**HTA1 Histone H2A.1, Saccharomyces cerevisiae**

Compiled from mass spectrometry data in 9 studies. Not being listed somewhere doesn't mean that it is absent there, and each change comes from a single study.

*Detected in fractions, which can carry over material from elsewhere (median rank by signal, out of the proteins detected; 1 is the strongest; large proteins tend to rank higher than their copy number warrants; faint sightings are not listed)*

  cultured cells, chromatin; #30 of 4300 (2 studies, 26 to 33)
  cultured cells, carbonate-washed membranes; #210 of 2900 (1 study)
  cultured cells, crude membranes; #320 of 3500 (1 study)

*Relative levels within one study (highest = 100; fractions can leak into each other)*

  fractions of cultured cells: carbonate-washed membranes 100, crude membranes 72, whole 66, ER membranes, Rtn1 immunoisolation 15
  fractions of cultured cells: 100 kDa filter retentate 100, 30 kDa filter retentate 5, 50 kDa filter retentate 4

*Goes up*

  nitrogen limitation (C/N 30) vs carbon limitation [Saccharomyces cerevisiae chemostat cultures at dilution rate 0.2 per hour]: 1.6x (n=2)
  nitrogen limitation (C/N 50) vs carbon limitation [Saccharomyces cerevisiae chemostat cultures at dilution rate 0.2 per hour]: 1.6x (n=2)
  10 h vs 0 h in sporulation medium [diploid SK1 budding yeast cells]: 1.9x (n=3)

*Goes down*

  Zeocin vs untreated, in wild-type cells [chromatin fraction of alpha-factor G1-arrested Saccharomyces cerevisiae cells]: 3x (n=3)
  Q97-GFP vs Q25-GFP expression for 4.5 h in GAL-Mia40 cells [NP-40-soluble fraction of Saccharomyces cerevisiae cells]: 1.4x (n=3)

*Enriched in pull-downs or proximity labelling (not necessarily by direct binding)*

  Prp43-TAP pull-down vs untagged control pull-down [TAP pull-downs from Saccharomyces cerevisiae BY4741 cells grown in YPD]: 6x (n=4)

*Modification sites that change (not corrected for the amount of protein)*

  S129 phosphorylation (P04911): SPO11 (DNA breaks) vs spo11-Y135F catalytic mutant (no breaks) [meiotic prophase-arrested ndt80 pph3 deletion Saccharomyces cerevisiae diploid cells]: 21x higher (n=3)